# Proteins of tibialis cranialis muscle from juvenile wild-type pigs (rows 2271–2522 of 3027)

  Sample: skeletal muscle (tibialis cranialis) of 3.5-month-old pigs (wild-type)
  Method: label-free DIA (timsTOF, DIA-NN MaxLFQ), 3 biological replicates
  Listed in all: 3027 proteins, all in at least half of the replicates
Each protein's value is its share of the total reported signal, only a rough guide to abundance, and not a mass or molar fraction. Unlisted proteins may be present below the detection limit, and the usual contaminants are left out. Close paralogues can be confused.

symbol	protein	share (ppm)	found_in
ILF2	Interleukin enhancer-binding factor 2	13	3/3
NAA15	N-alpha-acetyltransferase 15, NatA auxiliary subunit	13	3/3
LOC110258364	LIM zinc-binding domain-containing protein	13	2/3
SNRPB		13	3/3
GSS	Glutathione synthetase	13	3/3
PRCP	Lysosomal Pro-X carboxypeptidase	13	3/3
EMC4	ER membrane protein complex subunit 4	13	2/3
RCAN1	Calcipressin-1	13	2/3
GUCY1A1	Guanylate cyclase soluble subunit alpha-1	13	3/3
PIN4	Peptidyl-prolyl cis-trans isomerase	13	3/3
GLS	glutaminase	13	3/3
MRPS10	Small ribosomal subunit protein uS10m	13	2/3
CCDC22	Coiled-coil domain-containing protein 22	13	3/3
BLOC1S1	Biogenesis of lysosome-related organelles complex 1 subunit 1	13	3/3
VLDLR	Very low-density lipoprotein receptor	13	3/3
CCDC6	Coiled-coil domain containing 6	13	3/3
LRRFIP2	Leucine-rich repeat flightless-interacting protein 2	13	3/3
SDF2	Stromal cell derived factor 2	13	3/3
DNAJB5	DnaJ heat shock protein family (Hsp40) member B5	13	3/3
RAB12	Ras-related protein Rab-12	13	3/3
MRPL47	Large ribosomal subunit protein uL29m	13	3/3
ARFGAP1	ADP-ribosylation factor GTPase-activating protein 1	13	3/3
CPB2	Carboxypeptidase B2	13	3/3
PNP	Purine nucleoside phosphorylase	13	3/3
MTA2	Metastasis associated 1 family member 2	13	2/3
NCK1	Cytoplasmic protein	12	3/3
CNTFR	Ciliary neurotrophic factor receptor subunit alpha	12	3/3
RAB1B	Ras-related protein Rab-1B	12	3/3
LACTB	Serine beta-lactamase-like protein LACTB, mitochondrial	12	3/3
TTLL12	Tubulin tyrosine ligase like 12	12	3/3
VCAN	Versican core protein	12	3/3
RNASE4	Ribonuclease 4	12	3/3
METAP1D	Methionine aminopeptidase	12	3/3
VPS37C	VPS37C subunit of ESCRT-I	12	3/3
SCAMP1	Secretory carrier-associated membrane protein 1	12	3/3
MYG1	MYG1 exonuclease	12	3/3
SF1		12	3/3
NAPRT1	Nicotinate phosphoribosyltransferase	12	3/3
QSOX1	Sulfhydryl oxidase	12	3/3
CCDC93	Coiled-coil domain-containing protein 93	12	3/3
USP10	Ubiquitin carboxyl-terminal hydrolase	12	3/3
MTX1	Metaxin-1	12	3/3
F1SSA6	Myosin-10	12	3/3
UQCC2	Mitochondrial nucleoid factor 1	12	3/3
PRPF40A	Pre-mRNA-processing factor 40 homolog A	12	3/3
RNF181	E3 ubiquitin-protein ligase RNF181	12	3/3
MGAM	Maltase-glucoamylase	12	3/3
HSPH1	Heat shock protein 105 kDa	12	3/3
SWAP70	Switch-associated protein 70	12	3/3
ARL2	ADP-ribosylation factor-like protein 2	12	3/3
AGO3	Protein argonaute-1	12	3/3
HIF1AN	Hypoxia-inducible factor 1-alpha inhibitor	12	3/3
ASB2	Ankyrin repeat and SOCS box containing 2	12	3/3
PPCS	Phosphopantothenate--cysteine ligase	12	3/3
PPP1R12A	Protein phosphatase 1 regulatory subunit	12	3/3
GPX3	glutathione peroxidase	12	3/3
RABEP1	Rab GTPase-binding effector protein 1	12	3/3
ALDH16A1	Aldehyde dehydrogenase 16 family member A1	12	3/3
CLPTM1	CLPTM1 regulator of GABA type A receptor forward trafficking	12	2/3
F12	Coagulation factor XII	12	3/3
PREPL	Prolyl endopeptidase	12	3/3
PRKRA	Interferon-inducible double-stranded RNA-dependent protein kinase activator A	12	3/3
SACS	Sacsin	12	3/3
CELF2	CUGBP Elav-like family member 2	12	3/3
RUFY3	Protein RUFY3 isoform X4	12	3/3
BUB3	Mitotic checkpoint protein BUB3	12	3/3
AMDHD2	N-acetylglucosamine-6-phosphate deacetylase	12	3/3
CNPY3	Protein canopy homolog 3	12	3/3
NGLY1	Peptide-N(4)-(N-acetyl-beta-glucosaminyl)asparagine amidase	12	3/3
SMARCC2	SWI/SNF related, matrix associated, actin dependent regulator of chromatin subfamily c member 2	12	3/3
COBLL1	Cordon-bleu WH2 repeat protein like 1	12	2/3
MRPL24	Large ribosomal subunit protein uL24m	12	3/3
SELENOO	Selenoprotein O	12	3/3
GAPVD1	GTPase-activating protein and VPS9 domain-containing protein 1	12	3/3
TPR	Nucleoprotein TPR	12	3/3
PPCDC	Phosphopantothenoylcysteine decarboxylase	12	3/3
RRAS	RAS related	12	2/3
MAP1B	Microtubule associated protein 1B	12	3/3
ARIH2	E3 ubiquitin-protein ligase ARIH2	12	3/3
ILKAP	Integrin-linked kinase-associated serine/threonine phosphatase 2C	12	3/3
LARP1	La ribonucleoprotein 1, translational regulator	12	3/3
XPO5	Exportin-5	12	3/3
PLOD1	Procollagen-lysine,2-oxoglutarate 5-dioxygenase 1	12	3/3
HMBS	Porphobilinogen deaminase	12	3/3
RPA3	Replication protein A 14 kDa subunit	12	3/3
FKBP5	peptidylprolyl isomerase	12	3/3
CCDC9	Coiled-coil domain containing 9	12	3/3
EMC8	ER membrane protein complex subunit 8	12	2/3
SH3GL1	SH3 domain containing GRB2 like 1, endophilin A2	12	3/3
LRRC40	Leucine-rich repeat protein SHOC-2	12	3/3
POLR2E	DNA-directed RNA polymerases I, II, and III subunit RPABC1	12	3/3
NUDT3	diphosphoinositol-polyphosphate diphosphatase	12	3/3
PSMB10	Proteasome subunit beta	12	3/3
LOC100520329	Amine oxidase	12	2/3
MGP	Matrix Gla protein	12	3/3
MAPKAPK3	non-specific serine/threonine protein kinase	12	3/3
PPTC7	Protein phosphatase	12	3/3
OSTF1	Osteoclast-stimulating factor 1	12	3/3
UMPS	Uridine 5'-monophosphate synthase	11	3/3
SPAG7		11	3/3
NUDT5	ADP-sugar pyrophosphatase	11	3/3
SNX9	Sorting nexin	11	3/3
PIP4K2A	Phosphatidylinositol 5-phosphate 4-kinase type-2 alpha	11	3/3
NHERF1	Na(+)/H(+) exchange regulatory cofactor NHE-RF	11	3/3
HYI	Putative hydroxypyruvate isomerase	11	3/3
PTP4A2	Protein tyrosine phosphatase 4A2	11	3/3
MYCBP	MYC binding protein	11	3/3
TNMD	Tenomodulin	11	2/3
DNAJB2	DnaJ heat shock protein family (Hsp40) member B2	11	3/3
VPS13A	Vacuolar protein sorting 13 homolog A	11	3/3
RPA1	Replication protein A subunit	11	3/3
PALM2AKAP2	PALM2-AKAP2 fusion	11	3/3
ABHD16A	Phosphatidylserine lipase ABHD16A	11	2/3
SEPTIN5	Septin	11	3/3
F10	Coagulation factor X	11	3/3
BPHL	Biphenyl hydrolase like	11	3/3
CARNMT1	Carnosine N-methyltransferase	11	3/3
RO60	RNA-binding protein RO60	11	3/3
STK24	Serine/threonine-protein kinase 24	11	3/3
CLASP2	Cytoplasmic linker associated protein 2	11	3/3
TNPO3	Transportin 3	11	3/3
SF3B1	Splicing factor 3B subunit 1	11	3/3
NOP56	Nucleolar protein 56	11	3/3
SCN4A	Sodium channel protein	11	3/3
ART5	NAD(P)(+)--arginine ADP-ribosyltransferase	11	3/3
PNPT1	Polyribonucleotide nucleotidyltransferase 1, mitochondrial	11	3/3
PSMB9	Proteasome subunit beta	11	3/3
SLC16A3	Solute carrier family 16 member 3	11	2/3
AGFG1	Arf-GAP domain and FG repeat-containing protein 1	11	3/3
RWDD4	RWD domain containing 4	11	3/3
ABRA	Actin-binding Rho-activating protein	11	3/3
FAM120B	Constitutive coactivator of peroxisome proliferator-activated receptor gamma	11	3/3
DNAJC3	DnaJ homolog subfamily C member 3	11	3/3
PCYT1A	choline-phosphate cytidylyltransferase	11	3/3
DHX15	ATP-dependent RNA helicase DHX15	11	3/3
SEC24B	Protein transport protein Sec24B isoform b	11	3/3
P3H1	Prolyl 3-hydroxylase 1	11	3/3
AGRN	Agrin	11	3/3
NIBAN2	Niban apoptosis regulator 2	11	3/3
PPIL1	Peptidyl-prolyl cis-trans isomerase	11	3/3
EPS15L1	Epidermal growth factor receptor pathway substrate 15 like 1	11	3/3
EXOC8	Exocyst complex component 8	11	3/3
SEC24D	SEC24 homolog D, COPII coat complex component	11	3/3
LPCAT3	Lysophospholipid acyltransferase 5	11	2/3
OGA	Protein O-GlcNAcase	11	3/3
NT5DC3	5'-nucleotidase domain containing 3	11	2/3
PPP2R5D	Serine/threonine-protein phosphatase 2A 56 kDa regulatory subunit	11	3/3
CARS1	Cysteine--tRNA ligase, cytoplasmic	11	3/3
THTPA	Thiamine-triphosphatase	11	3/3
MLYCD	Malonyl-CoA decarboxylase, mitochondrial	11	3/3
NR3C1	Glucocorticoid receptor	11	3/3
TBCE	Tubulin-specific chaperone E	11	3/3
PTRH2	Peptidyl-tRNA hydrolase 2, mitochondrial	11	3/3
PON2	Paraoxonase	11	2/3
ARL1	ADP-ribosylation factor-like protein 1	11	3/3
LGALS9	Galectin	11	2/3
H1-10	H1.10 linker histone	11	3/3
ARPC1A	Actin-related protein 2/3 complex subunit	11	3/3
PLIN5	Perilipin 5	11	3/3
LAMTOR1	Ragulator complex protein LAMTOR1	11	3/3
PDE12	2',5'-phosphodiesterase 12	11	3/3
PITRM1	Presequence protease, mitochondrial	11	3/3
OGT	UDP-N-acetylglucosamine--peptide N-acetylglucosaminyltransferase 110 kDa subunit	11	3/3
KANK2	KN motif and ankyrin repeat domain-containing protein 2	11	3/3
CSTF2T	Cleavage stimulation factor subunit 2 tau variant	11	2/3
TMEM268		11	3/3
SF3A1	Splicing factor 3a subunit 1	11	3/3
CD2BP2	CD2 antigen cytoplasmic tail-binding protein 2	11	2/3
NUDT21	Cleavage and polyadenylation specificity factor subunit 5	11	3/3
SLC4A1	Anion exchange protein	11	3/3
SYNGR2	Synaptogyrin	11	3/3
USP28	Ubiquitin carboxyl-terminal hydrolase 28	11	3/3
CSK	Tyrosine-protein kinase	11	3/3
WDR82	WD repeat-containing protein 82	11	3/3
NCKAP1	Nck-associated protein 1	11	3/3
ACSL4	long-chain-fatty-acid--CoA ligase	11	3/3
CD59	CD59 glycoprotein	11	2/3
RER1	Protein RER1	11	3/3
NUDT15	Nucleotide triphosphate diphosphatase NUDT15	11	3/3
FAM120A	Constitutive coactivator of PPAR-gamma-like protein 1 isoform b	11	3/3
MRPS26	Small ribosomal subunit protein mS26	11	3/3
IGFBP7	Insulin-like growth factor-binding protein 7	11	3/3
TTC1	Tetratricopeptide repeat protein 1	11	3/3
STAU2	Double-stranded RNA-binding protein Staufen homolog 2	10	3/3
TRIAP1	TP53 regulated inhibitor of apoptosis 1	10	3/3
SKIC2	Superkiller complex protein 2	10	3/3
PPP6C	Serine/threonine-protein phosphatase	10	3/3
SQOR	Sulfide:quinone oxidoreductase, mitochondrial	10	3/3
F1S9H7	Ig-like domain-containing protein	10	3/3
DNASE1L1	Deoxyribonuclease-1-like 1	10	2/3
ATXN10	Ataxin 10	10	3/3
NUP98	Nuclear pore complex protein Nup98-Nup96	10	3/3
PPIL3	Peptidyl-prolyl cis-trans isomerase	10	3/3
MRPL23	Large ribosomal subunit protein uL23m	10	3/3
CD81	CD81 molecule	10	2/3
RBFOX1	RNA binding protein fox-1 homolog 1	10	3/3
CBR3	Carbonyl reductase (NADPH)	10	3/3
DBT	Dihydrolipoamide acetyltransferase component of pyruvate dehydrogenase complex	10	3/3
YTHDF3	YTH domain-containing family protein	10	3/3
FNTB	Protein farnesyltransferase subunit beta	10	3/3
NUDCD3	NudC domain-containing protein 3	10	3/3
ITSN1	Intersectin-1	10	3/3
MRPL46	Large ribosomal subunit protein mL46	10	3/3
GMPPA	Mannose-1-phosphate guanylyltransferase regulatory subunit alpha	10	3/3
PPP6R1	Protein phosphatase 6 regulatory subunit 1	10	3/3
ACSF2	Medium-chain acyl-CoA ligase ACSF2, mitochondrial	10	3/3
DLG1	Disks large homolog 1	10	3/3
CBX5	Chromobox 5	10	2/3
GMPR2	GMP reductase	10	3/3
CDIPT	CDP-diacylglycerol--inositol 3-phosphatidyltransferase	10	2/3
DHPS	Deoxyhypusine synthase	10	3/3
PYCR3	Pyrroline-5-carboxylate reductase	10	3/3
C5	Complement C5	10	3/3
GNS	N-acetylglucosamine-6-sulfatase	10	3/3
NDRG1	N-myc downstream regulated 1	10	3/3
RELA	RELA proto-oncogene, NF-kB subunit	10	3/3
RNF14	E3 ubiquitin-protein ligase RNF14	10	3/3
RPL8	Large ribosomal subunit protein uL2	10	3/3
SMU1	WD40 repeat-containing protein SMU1	10	3/3
TMEM43	Transmembrane protein 43	10	2/3
ACBD3	Golgi resident protein GCP60	10	3/3
ESYT2	Extended synaptotagmin-2	10	2/3
EIF2D	Eukaryotic translation initiation factor 2D	10	3/3
OBSL1	Obscurin-like protein 1	9.9	3/3
MRPL49	Large ribosomal subunit protein mL49	9.9	3/3
SMAD4	Mothers against decapentaplegic homolog 4	9.9	3/3
UBA2	SUMO-activating enzyme subunit 2	9.9	3/3
SELENOM		9.9	3/3
DPYD	Dihydropyrimidine dehydrogenase [NADP(+)]	9.9	3/3
CDK5	Cyclin-dependent kinase 5	9.9	3/3
SCFD2	Sec1 family domain containing 2	9.9	3/3
LOC106504547	Serpin domain-containing protein	9.9	3/3
C1QC	Complement C1q C chain	9.8	2/3
RBBP9	RB binding protein 9, serine hydrolase	9.8	2/3
ATP6V1C1	V-type proton ATPase subunit C	9.8	2/3
HNRNPUL1	Heteroous nuclear ribonucleoprotein U like 1	9.8	3/3
ATAD3A	ATPase family AAA domain containing 3A	9.8	2/3
LSM12	LSM12 homolog	9.7	3/3
CEP170	Centrosomal protein of 170 kDa	9.7	3/3
UBQLN4	Ubiquilin-4	9.7	3/3
MRPL37	Large ribosomal subunit protein mL37	9.7	3/3
VASP	Vasodilator-stimulated phosphoprotein	9.7	3/3
ARHGEF6	Rac/Cdc42 guanine nucleotide exchange factor 6	9.7	3/3
ATG3	Ubiquitin-like-conjugating enzyme ATG3	9.6	3/3
SRRM1	Serine/arginine repetitive matrix protein 1	9.6	2/3
GNAQ	Guanine nucleotide-binding protein G(q) subunit alpha	9.6	3/3
AP3B1	AP-3 complex subunit beta	9.6	3/3
SSU72	RNA polymerase II subunit A C-terminal domain phosphatase SSU72	9.5	3/3
CCS	Copper chaperone for superoxide dismutase	9.5	3/3
IRGQ	Immunity related GTPase Q	9.5	3/3
NAA25	N-alpha-acetyltransferase 25, NatB auxiliary subunit	9.5	3/3
STT3A	Dolichyl-diphosphooligosaccharide--protein glycosyltransferase subunit STT3A	9.5	2/3